**Gamma-aminobutyric acid type B receptor subunit 2 (GABBR2) in Macaca fascicularis**

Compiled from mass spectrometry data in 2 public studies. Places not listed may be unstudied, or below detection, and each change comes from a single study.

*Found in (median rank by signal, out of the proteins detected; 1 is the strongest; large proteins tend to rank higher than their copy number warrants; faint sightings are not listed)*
cerebral cortex  rank 1100 of 5300 (1 study)
spinal cord  rank 3500 of 5200 (1 study)

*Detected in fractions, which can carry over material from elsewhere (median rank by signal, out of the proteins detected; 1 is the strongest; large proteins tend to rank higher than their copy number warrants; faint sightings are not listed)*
cerebral cortex, synaptosomes  rank 1100 of 7900 (1 study)